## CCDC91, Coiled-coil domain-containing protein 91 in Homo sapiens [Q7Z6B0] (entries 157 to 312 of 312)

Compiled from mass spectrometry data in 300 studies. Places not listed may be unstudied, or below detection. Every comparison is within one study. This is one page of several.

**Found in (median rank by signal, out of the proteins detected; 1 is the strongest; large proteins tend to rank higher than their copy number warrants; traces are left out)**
  SaOS-2 cells | rank 3900 of 7000 (1 study)
  adrenal gland | rank 3900 of 6900 (2 studies, 3300 to 4500)
  Panc 10.05 cells | rank 3500 of 5500 (1 study)
  CD34+ hematopoietic stem/progenitor cells | rank 3900 of 7000 (1 study)
  A549 cells | rank 4000 of 7300 (12 studies, middle half 3600 to 4700)
  H1299 cells | rank 4100 of 7500 (2 studies, 3100 to 5100)
  left ventricle | rank 3700 of 6200 (3 studies, 2200 to 3800)
  pancreatic cancer cells | rank 3900 of 7000 (2 studies, 3100 to 4700)
  iPSC-derived macrophages | rank 4500 of 9100 (1 study)
  dentate gyrus | rank 3300 of 4900 (1 study)
  iPSC-derived astrocytes (Homo sapiens with JC polyomavirus) | rank 4100 of 7600 (1 study)
  metastatic pancreatic ductal adenocarcinoma tumor | rank 4000 of 7000 (1 study)
  osteoblasts | rank 4000 of 7100 (1 study)
  A549 cells (Homo sapiens with Severe acute respiratory syndrome coronavirus 2) | rank 3700 of 6000 (2 studies, 2800 to 4600)
  THP-1 cells | rank 3900 of 6600 (2 studies, 3700 to 4100)
  exocrine pancreas parenchyma | rank 3700 of 5900 (1 study)
  valve interstitial cells | rank 4200 of 7600 (1 study)
  neural progenitor cells | rank 3700 of 5700 (1 study)
  EGI-1 cells | rank 3700 of 5800 (1 study)
  K029A cells | rank 4000 of 6600 (1 study)
  Jurkat cells | rank 4300 of 7500 (9 studies, middle half 3500 to 4400)
  melanoma | rank 4300 of 7400 (2 studies, 3600 to 4900)
  Flp-In T-REx 293 cells | rank 4500 of 8300 (1 study)
  SIG-M5 cells | rank 3800 of 5800 (1 study)
  leukemic stem/progenitor cells | rank 4400 of 7800 (1 study)
  monocyte-derived macrophages | rank 3800 of 5700 (1 study)
  naive T cells | rank 3700 of 5400 (1 study)
  MV4-11 cells | rank 4200 of 7000 (4 studies, 3900 to 5600)
  thoracic aorta | rank 4100 of 6800 (1 study)
  HMy2.C1R cells | rank 4400 of 7700 (1 study)
  HEK293T cells | rank 4300 of 7400 (9 studies, middle half 3800 to 5500)
  memory T cells | rank 3700 of 5500 (1 study)
  Merkel cell carcinoma xenograft tumor (Homo sapiens with Mus musculus) | rank 5200 of 11000 (1 study)
  kidney | rank 4000 of 6400 (1 study)
  granulosa cells | rank 3800 of 5700 (1 study)
  LGG275 astrocytoma cells | rank 3700 of 5300 (1 study)
  MM.1S cells | rank 4300 of 7100 (2 studies, 3700 to 4800)
  temporal cortex | rank 3700 of 5300 (1 study)
  osteosarcoma cells | rank 4300 of 7100 (1 study)
  HCT116 cells | rank 4600 of 8100 (6 studies, 2900 to 5800)
  SK-MEL-28 cells | rank 5300 of 11000 (1 study)
  HCCLM3 cells | rank 3900 of 5800 (1 study)
  A-498 cells | rank 4400 of 7400 (1 study)
  SW480 cells | rank 4600 of 8200 (4 studies, 3700 to 6200)
  U2OS cells | rank 4500 of 7800 (6 studies, 3500 to 5400)
  anterior lens capsule | rank 3800 of 5500 (1 study)
  pleura | rank 3800 of 5500 (1 study)
  LP-1 cells | rank 4600 of 8100 (1 study)
  UT-7 cells | rank 4000 of 5900 (1 study)
  pericytes | rank 4200 of 6500 (1 study)
  mesenchymal stem cells | rank 4300 of 6900 (2 studies, 4200 to 4400)
  NB1 cells | rank 4800 of 8300 (2 studies, 4100 to 5400)
  fibroblasts (Homo sapiens with human cytomegalovirus) | rank 4300 of 6600 (1 study)
  NCI-H929 cells | rank 4800 of 8500 (1 study)
  MCF-7 cells | rank 4600 of 7600 (6 studies, 3100 to 5500)
  myocardium | rank 4100 of 6000 (1 study)
  BT-549 cells | rank 4600 of 7200 (2 studies, 4500 to 4700)
  kidney tubulointerstitium | rank 4400 of 6800 (1 study)
  choroid plexus organoids | rank 4300 of 6300 (1 study)
  renal proximal tubular epithelial cells | rank 4700 of 7500 (1 study)
  A549 cells (Homo sapiens with Influenza A virus) | rank 5100 of 8800 (2 studies, 4800 to 5300)
  NCI-H1568 cells | rank 4600 of 7200 (1 study)
  cultured breast cell line | rank 4500 of 6900 (1 study)
  MCF10A cells | rank 4700 of 7500 (2 studies, 3700 to 5700)
  LX-2 cells | rank 4600 of 7300 (2 studies, 4100 to 5200)
  TT cells | rank 4900 of 8100 (1 study)
  HEK293 Flp-In cells | rank 5000 of 8400 (1 study)
  renal proximal tubular epithelial cells (Homo sapiens with BK polyomavirus) | rank 4800 of 7500 (1 study)
  BT-474 cells | rank 4800 of 7700 (2 studies, 3500 to 6200)
  RCC4 cells | rank 4400 of 6300 (1 study)
  cerebral organoids | rank 4800 of 7500 (3 studies, 2700 to 5300)
  bone marrow mesenchymal stem cells | rank 4700 of 7100 (1 study)
  hippocampal graft (Homo sapiens with Mus musculus) | rank 4900 of 7600 (1 study)
  medulloblastoma | rank 4700 of 7200 (1 study)
  hESC-derived organoids | rank 4800 of 7200 (1 study)
  MOLM-13 cells | rank 5000 of 7600 (2 studies, 4000 to 6000)
  iPSC-derived dopaminergic neurons | rank 5400 of 8800 (1 study)
  BLM cells | rank 5100 of 7700 (1 study)
  HT-29 cells | rank 5600 of 9100 (3 studies, 2400 to 5900)
  mobilized peripheral blood CD34+ cells | rank 5300 of 8300 (1 study)
  HaCaT cells | rank 5400 of 8400 (3 studies, 2000 to 5700)
  SU.86.86 cells | rank 5200 of 7900 (1 study)
  T-REx-293 cells | rank 5600 of 8900 (1 study)
  KBM-7 cells | rank 5200 of 7500 (1 study)
  COR-L24 cells | rank 5500 of 8500 (1 study)
  induced neurons | rank 5200 of 7600 (3 studies, 3300 to 5300)
  induced pluripotent stem cells | rank 5400 of 8100 (3 studies, 2100 to 6300)
  prostate cancer cells | rank 5900 of 9600 (1 study)
  OPM-2 cells | rank 5400 of 8100 (1 study)
  colorectal tumor | rank 6100 of 10000 (1 study)
  LPS141 cells | rank 5700 of 8200 (1 study)
  iPSC-derived cardiomyocytes | rank 7600 of 11000 (1 study)

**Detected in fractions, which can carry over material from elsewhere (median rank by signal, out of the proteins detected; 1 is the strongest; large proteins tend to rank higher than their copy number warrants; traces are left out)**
  fibroblasts, cytosol | rank 1500 of 6100 (1 study)
  fibroblasts, cytosol (Homo sapiens with Murine respirovirus) | rank 1600 of 5900 (1 study)

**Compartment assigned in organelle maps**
  cytosol (UniProt gives membrane and Golgi) | U2OS cells, HEK293 cells, SGBS preadipocytes, iPSC-CMs, A549 cells
  cytosol, including cytoskeleton (UniProt gives membrane and Golgi) | HCC827 cells, NCI-H322 cells

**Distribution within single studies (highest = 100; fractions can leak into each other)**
  biliary tract cancer cell lines 100, pleura cancer cell lines 75, haematopoietic and lymphoid cancer cell lines 67, kidney cancer cell lines 49, down to endometrium cancer cell lines 23
  SUM149PT cells 100, T47D cells 97, BT-20 cells 82, HCC1143 cells 68, down to CAL-51 cells 43
  SUM185PE cells 100, HCC1937 cells 93, HCC1599 cells 37, MDA-MB-453 cells 34, down to HCC2157 cells 20
  NB4 cells 100, PL-21 cells 85, ML-2 cells 61, HEL92.1.7 cells 57, down to Mono-Mac-6 cells 17
  KARPAS-45 cells 100, HPB-ALL cells 91, RPMI-8402 cells 80, DND-41 cells 73, down to 697 cells 16
  RPE1 cells 100, U2OS cells 70, HEK293T cells 66, HCT116 cells 47

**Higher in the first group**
  doxycycline-induced EWSR1-FLI1 knockdown vs untreated [human A673 Ewing sarcoma cells with doxycycline-inducible EWSR1-FLI1 shRNA]: 2.9× (n=3)
  osteogenic induction for 14 days vs growth medium (day 0), mock control cells [human ASC/TERT1 adipose-derived mesenchymal stem cells carrying an empty vector]: 1.6× (n=3)
  5 µM FRB44 vs untreated [patient-derived GNS166 glioma stem cells cultured as adherent neural stem cell cultures]: 1.6× (n=4)
  5 µM FRB56 vs untreated [patient-derived GNS166 glioma stem cells cultured as adherent neural stem cell cultures]: 1.7× (n=4)
  CB039 (24 h) vs DMSO [human HCT-116 colon cancer cells]: 2.3× (n=4)
  chronic heat stress 39 °C for 1 day vs 37 °C, Hsp90α knockout [human HEK293T cells]: 1.6× (n=3)
  chronic heat stress 39 °C for 4 days vs 37 °C, Hsp90α knockout [human HEK293T cells]: 1.7× (n=3)
  serum starvation (0.01% FBS, 1 day) vs complete medium [proliferative early-passage human IMR90 lung fibroblasts]: 1.5× (n=3)
  day 6 vs day 0 of neuronal differentiation [H9 human embryonic stem cells differentiating into induced neurons by NGN2 induction]: 1.4× (n=2)
  day 8 vs day 0 of neuronal differentiation [H9 human embryonic stem cells differentiating into induced neurons by NGN2 induction]: 1.9× (n=2)
  day 10 vs day 0 of neuronal differentiation [H9 human embryonic stem cells differentiating into induced neurons by NGN2 induction]: 2.2× (n=2)
  day 12 vs day 0 of neuronal differentiation [H9 human embryonic stem cells differentiating into induced neurons by NGN2 induction]: 2.2× (n=2)
  day 7 of neuronal induction vs undifferentiated iPSCs [human iPSC-derived cells carrying doxycycline-inducible NGN2, cultured feeder-free]: 2.3× (n=3)
  day 14 of neuronal induction vs undifferentiated iPSCs [human iPSC-derived cells carrying doxycycline-inducible NGN2, cultured feeder-free]: 2× (n=3)
  day 60 vs day 5 of maturation, wild type [human iPSC-derived cardiomyocytes]: 3.7× (n=3)
  BCL2 inhibitor (72 h) vs DMSO [human high-grade serous ovarian cancer cells]: 1.9× (n=3)
  day 8 vs day 0 of neuronal induction, 2D culture [human ReNcell neural stem cells differentiated into neurons]: 2× (n=2)
  day 18 vs day 0 of neuronal induction, 2D culture [human ReNcell neural stem cells differentiated into neurons]: 1.9× (n=2)
  day 8 vs day 0 of neuronal induction, 3D culture [human ReNcell neural stem cells differentiated into neurons]: 1.4× (n=2)
  day 18 vs day 0 of neuronal induction, 3D culture [human ReNcell neural stem cells differentiated into neurons]: 1.4× (n=2)
  10 µM TBBPA vs DMSO (8 days) [in vitro differentiated human SGBS adipocytes]: 3.2× (n=4)
  10 µM TCBPA vs DMSO (8 days) [in vitro differentiated human SGBS adipocytes]: 1.9× (n=4)
  differentiation for 10 days vs undifferentiated, wild type [human SH-SY5Y neuroblastoma cells]: 1.6× (n=3)

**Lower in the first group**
  EBV infection (4 days) vs uninfected [primary B cells isolated from human peripheral blood and cultured]: 2.5× (n=3)
  EBV infection (7 days) vs uninfected [primary B cells isolated from human peripheral blood and cultured]: 2.8× (n=3)
  EBV infection (14 days) vs uninfected [primary B cells isolated from human peripheral blood and cultured]: 2.8× (n=3)
  EBV infection (28 days) vs uninfected [primary B cells isolated from human peripheral blood and cultured]: 2.9× (n=3)
  triple-negative breast tumor vs matched adjacent non-tumor tissue [surgically resected breast tissue from patients with triple-negative breast cancer]: 1.6× (n=9)
  embryoid bodies vs iPSCs [embryoid bodies differentiated from human hi12 iPSCs vs human hi12 induced pluripotent stem cells]: 1.4× (n=3)
  Alzheimer's disease (Braak 4-6) vs non-demented controls (Braak 0-3) [frontal cortex tissue homogenates from human donors]: 1.6× (n=30)
  iPSC 201B7 vs parental dermal fibroblasts [human induced pluripotent stem cells 201B7 vs human dermal fibroblasts HDF1388 in culture]: 2.4× (n=3)
  day 5 vs day 3 of doxycycline-induced NGN3 differentiation [human NGN3-inducible iPSC-derived neurons (NGN3m line) differentiated in culture]: quantified only in Day 3 (n=3)
  day 21 of differentiation vs day 0 iPSCs [human Ff-I01 iPSCs differentiated into hepatocyte-like cells in 2D culture]: 1.6× (n=3)
  chronic BRAF-inhibitor resistant vs parental, both DMSO-treated [human K029A melanoma cells]: 1.4× (n=3)
  co-culture with neural progenitor cells vs spheroids alone [human MCF-7 breast cancer cells FACS-sorted from 3D spheroids]: 1.7× (n=4)
  M1 polarization (LPS + IFN-gamma) vs M2 polarization (IL-4 + IL-13) [in vitro polarized macrophages derived from blood monocytes of healthy donors]: 3.1× (n=3)
  500 nM brequinar (7 days) vs DMSO [human PaTu-8902 pancreatic cancer cells]: 1.4× (n=3)
  5 uM brequinar (24 h) vs DMSO [human PaTu-8988T pancreatic cancer cells]: 1.3× (n=3)
  48 h after enzymatic dissociation vs undissociated monolayer [human induced pluripotent stem cell-derived retinal pigment epithelium monolayers]: 1.4× (n=3)
  palbociclib alone (enlarged) vs palbociclib plus Torin1 for 6 days [human RPE1 cells arrested in G1 with palbociclib]: 1.5× (n=3)
  CTCF degradation by IAA (24 h) vs untreated [human SEM B-cell acute lymphoblastic leukemia cells carrying an auxin-inducible degron on CTCF]: 1.6× (n=3)
  CTCF degradation by IAA (48 h) vs untreated [human SEM B-cell acute lymphoblastic leukemia cells carrying an auxin-inducible degron on CTCF]: 2× (n=3)
  FT671 vs DMSO, undifferentiated [human SH-SY5Y neuroblastoma cells]: 1.6× (n=3)
  temozolomide for 6 days vs untreated [human U251 glioblastoma cells under continuous temozolomide treatment]: 2.2× (n=5)
  etoposide-resistant WERI-ETOR vs parental WERI-RB1 [human WERI-RB1 retinoblastoma cells]: 1.6× (n=5)

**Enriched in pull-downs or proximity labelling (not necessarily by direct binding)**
  3xFLAG-SidL-H571A pull-down vs 3xFLAG-GFP pull-down [anti-FLAG pull-downs from human HEK293T cells transfected with 3xFLAG-tagged constructs]: quantified only in SidL-H571A bait (n=3)

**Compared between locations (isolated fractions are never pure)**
  nucleus vs cytosol, resting cells [Homo sapiens CD4+ T cells]: 4× lower (n=3)
  membrane/organelle fraction vs cytosol, resting cells [Homo sapiens CD4+ T cells]: 2.8× lower (n=3)
  foreskin fibroblasts vs H9 embryonic stem cells [Homo sapiens]: 1.3× higher (n=3)
  foreskin fibroblasts vs HS980 embryonic stem cells [Homo sapiens]: 1.3× higher (n=3)
  hSYN1::dTomato+ neurons vs SOX2::EGFP+ progenitors at day 40 [Homo sapiens]: 1.8× higher (n=3)
  hSYN1::dTomato+ neurons vs SOX2::EGFP+ progenitors at day 60 [Homo sapiens]: 1.4× higher (n=3)
  RKO cells vs iPSCs [Homo sapiens]: 1.6× lower (n=3)

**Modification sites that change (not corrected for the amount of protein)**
  S140 phosphorylation (Q7Z6B0): vvDD-IL2 vaccinia virus infection vs mock [human PANC-1 pancreatic carcinoma cells]: 3.1× higher (n=4)